**2-Oxindole**

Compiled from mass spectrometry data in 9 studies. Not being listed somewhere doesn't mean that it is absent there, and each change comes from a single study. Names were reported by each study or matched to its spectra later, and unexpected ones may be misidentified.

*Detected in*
  blood serum (Mus musculus)  3 studies
  blood plasma (Homo sapiens)  2 studies
  feces (Homo sapiens)  1 study
  blood serum (Homo sapiens)  1 study
  blood plasma (Mus musculus)  1 study

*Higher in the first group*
  conventional microbiota vs germ-free — cecal contents of adult male Swiss Webster mice — 42× (n=3)
  conventional microbiota vs germ-free — feces of adult male Swiss Webster mice — 26× (n=3)

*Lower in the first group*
  metronidazole vs untreated — serum of C57BL/6J mice bearing orthotopic PDAC tumors — 37× (n=5)